Positive-mode lipid mediators in blood plasma of healthy men given intravenous endotoxin

Healthy adult men received an intravenous bolus of Escherichia coli lipopolysaccharide (2 ng/kg), which triggers a brief, controlled systemic inflammatory response. EDTA plasma was drawn at baseline and up to eight hours afterwards. The challenge was repeated after two weeks of either an omega-3-containing antioxidant supplement or placebo, and all samples are pooled here. Positive-ion LC-MS/MS of the ethanol-precipitated, solid-phase-extracted plasma detects, among other compounds, cortisol and N-acylethanolamines, a family of fatty acid amides that includes the endocannabinoid anandamide (AA-EA).

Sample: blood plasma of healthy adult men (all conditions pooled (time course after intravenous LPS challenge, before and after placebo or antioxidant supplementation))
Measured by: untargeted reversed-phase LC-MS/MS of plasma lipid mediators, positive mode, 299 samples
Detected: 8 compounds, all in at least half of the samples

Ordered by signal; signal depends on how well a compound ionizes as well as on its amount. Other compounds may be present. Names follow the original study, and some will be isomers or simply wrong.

Cortisol
Arachidoyl-EA
Oleoyl ethanolamide
Palmitoylethanolamide
Linoleoyl ethanolamide
PGE2-EA or PGD2-EA
DHA-EA
AA-EA

Cortisol heads the list, followed by N-acylethanolamines derived from arachidic, oleic, palmitic and linoleic acids, prostaglandin E2 or D2, docosahexaenoic acid and arachidonic acid. Part of the cortisol signal comes from post-challenge samples, because endotoxin raises cortisol as part of the stress response. Signal intensities also depend on how well each compound ionizes, so they are not direct measures of relative concentration. The replicates are repeated samples from about 30 men, taken at several time points in both challenge stages, so they are not independent individuals.